## CRMP1B (Collapsin response mediator protein-1B), Gallus gallus [Q71SG3]

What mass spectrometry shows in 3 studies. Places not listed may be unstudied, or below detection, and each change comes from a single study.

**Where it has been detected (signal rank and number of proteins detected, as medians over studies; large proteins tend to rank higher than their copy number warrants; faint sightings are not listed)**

midbrain — no. 2700 of 5800 (1 study)
chondrogenic micromass culture — no. 3300 of 5900 (1 study)

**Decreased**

chondrogenic micromass cultures from chicken embryonic limb bud chondroprogenitor cells | day 15 vs day 1 of chondrogenic culture | quantified only in Day 1 (n=3)
chondrogenic micromass cultures from chicken embryonic limb bud chondroprogenitor cells | day 6 vs day 1 of chondrogenic culture | 4.5x (n=3)

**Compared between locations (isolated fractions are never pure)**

Gallus gallus embryo cells | migrasomes (collagen) vs cell body | 1.7x higher (n=3)